== Human right atrial appendage proteins in patients who later developed atrial fibrillation after coronary bypass ==

Right atrial appendage tissue was removed during coronary artery bypass grafting from patients who were all in sinus rhythm before the operation. Patients were grouped afterwards by whether they developed new-onset atrial fibrillation during the postoperative hospital stay, a common complication of cardiac surgery. Any difference therefore reflects the atrium's state before surgery, not the arrhythmia itself.

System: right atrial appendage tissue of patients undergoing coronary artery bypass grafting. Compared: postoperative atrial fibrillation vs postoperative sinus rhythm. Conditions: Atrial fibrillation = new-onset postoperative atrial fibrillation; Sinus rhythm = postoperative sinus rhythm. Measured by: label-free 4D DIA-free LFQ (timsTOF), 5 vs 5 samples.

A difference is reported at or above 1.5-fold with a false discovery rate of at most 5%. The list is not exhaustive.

Of 3955 proteins tested, 1 was higher and none lower in “Atrial fibrillation” than in “Sinus rhythm”.

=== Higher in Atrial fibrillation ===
• TIMP1 Metalloproteinase inhibitor 1; 2.6-fold, 4/4 agree

TIMP1 inhibits matrix metalloproteinases and is associated with extracellular matrix turnover and fibrotic remodelling, a recognised substrate for atrial fibrillation. The other protein is an immunoglobulin kappa variable region. It most likely reflects antibodies in blood within the tissue, and such variable regions differ between individuals.